Title: Mus musculus Lpin3 (Phosphatidate phosphatase LPIN3)

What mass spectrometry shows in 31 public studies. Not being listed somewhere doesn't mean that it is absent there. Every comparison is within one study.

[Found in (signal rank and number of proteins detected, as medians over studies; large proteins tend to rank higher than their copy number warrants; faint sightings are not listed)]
- primary myoblasts | rank 1800 of 6000 (1 study)
- muscle stem cells | rank 2300 of 6900 (1 study)
- MIN6 cells | rank 3000 of 8300 (1 study)
- intestinal epithelial cells | rank 3300 of 7300 (1 study)
- mini-oocytes | rank 3100 of 6000 (1 study)
- colon epithelial cells | rank 3500 of 7300 (2 studies, 3200 to 3700)
- embryonic fibroblasts | rank 4100 of 6900 (2 studies, 2500 to 5600)
- ileum | rank 4000 of 6100 (1 study)
- liver sinusoidal endothelial cells | rank 4300 of 6500 (1 study)
- spermatocytes | rank 4500 of 7000 (1 study)
- ML-1 cells | rank 4700 of 7100 (1 study)
- spermatogonia | rank 4800 of 7300 (1 study)
- liver | rank 4800 of 7100 (2 studies, 4300 to 5200)
- intestine | rank 5100 of 8000 (1 study)
- small intestine | rank 4700 of 6900 (1 study)
- pancreas | rank 5400 of 7900 (1 study)
- Hepa 1-6 cells | rank 5300 of 7800 (1 study)
- subcutaneous adipose tissue | rank 6000 of 8700 (1 study)

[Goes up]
- sorafenib vs DMSO, in C2C12 mouse myotubes: 2-fold (n=3)
- C. rodentium-attached vs non-attached cells, CRM12 infection at 6 dpi, in EpCAM+ colonic epithelial cells sorted from distal colon of C57BL/6 mice: 1.3-fold (n=3)
- Lrrc58 siRNA A vs scramble siRNA, in primary hepatocytes isolated from mouse liver, cultured: 1.6-fold (n=5)
- hepatocyte-specific Atg7 knockout vs control, in cytoplasmic fraction of livers from 3-month-old C57BL/6 mice: 5.7-fold
- 4F mini-oocytes (day 21) vs in vivo fully grown oocytes, in oocyte-like cells (mini-oocytes) induced in culture from mouse embryonic stem cells vs fully grown oocytes collected from ovaries of mice: 4.2-fold (n=3)
- 8F mini-oocytes (day 21) vs in vivo fully grown oocytes, in oocyte-like cells (mini-oocytes) induced in culture from mouse embryonic stem cells vs fully grown oocytes collected from ovaries of mice: 2.9-fold (n=3)
- beta-cell Vps41 knockout vs floxed control, in pancreatic islets of female mice: 2-fold (n=3)
- Psmb7 knockout vs ROSA control knockout, untreated, in RAW264.7-Dox-Cas9 mouse macrophage cells with Cas9 induced by doxycycline: 2.1-fold (n=3)
- Psmb7 knockout vs ROSA control knockout, both stimulated with LPS, in RAW264.7-Dox-Cas9 mouse macrophage cells with Cas9 induced by doxycycline: 2-fold (n=3)

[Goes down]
- 2i + LIF medium vs serum + LIF medium, in 46C mouse embryonic stem cells: 2.2-fold (n=2)
- p62 S351A knock-in vs p62 wild type, both with hepatocyte Atg7 knockout, in cytoplasmic fraction of livers from 3-month-old C57BL/6 mice: 3.1-fold
- p62 T352A knock-in vs p62 wild type, both with hepatocyte Atg7 knockout, in cytoplasmic fraction of livers from 3-month-old C57BL/6 mice: 4.8-fold
- Ndufs4 knockout vs non-targeting control, in allograft tumors of mouse melanoma cells grown in C57BL/6 mice: 2.7-fold (n=4)
- cerulein-induced acute pancreatitis vs sham, in pancreas of mice: 1.6-fold (n=6)
- zygotene vs leptotene spermatocytes, in sorted male germ cells from mouse testis: 2.1-fold (n=3)

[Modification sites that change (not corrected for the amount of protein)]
- S218 phosphorylation (Q99PI4): dexamethasone vs untreated, both insulin-stimulated, in mouse 3T3-L1 adipocytes differentiated in culture: 1.8-fold higher (n=4)
- S218 phosphorylation (Q99PI4): dexamethasone vs untreated, both unstimulated, in mouse 3T3-L1 adipocytes differentiated in culture: 1.8-fold higher (n=4)
- S408 phosphorylation (Q99PI4): 4OHT induction of cRAF-ErT2 (2 h) vs non-induced, both with DMSO, in Erk1-knockout, Erk2-null mouse embryonic stem cells expressing analogue-sensitive Erk2 Q103A and inducible cRAF-ErT2: 2.5-fold higher (n=3)
- S408 phosphorylation (Q99PI4): 1-NM-PP1 vs DMSO pretreatment, both with 4OHT induction, in Erk1-knockout, Erk2-null mouse embryonic stem cells expressing analogue-sensitive Erk2 Q103A and inducible cRAF-ErT2: 2.4-fold lower (n=3)
- S408 phosphorylation (Q99PI4): TrkC D240A;D242A knock-in vs wild type, in hippocampus of 4-week-old mice: 1.3-fold lower (n=4)
- S826 phosphorylation (Q99PI4): etoposide (0.5 µM, 4 h) vs untreated, in mouse embryonic stem cells grown in SILAC medium: 1.8-fold lower (n=2)
- S94 phosphorylation (Q99PI4): dexamethasone vs untreated, both unstimulated, in mouse 3T3-L1 adipocytes differentiated in culture: 1.9-fold higher (n=4)
- T203 phosphorylation (Q99PI4): dexamethasone vs untreated, both insulin-stimulated, in mouse 3T3-L1 adipocytes differentiated in culture: 2.3-fold higher (n=4)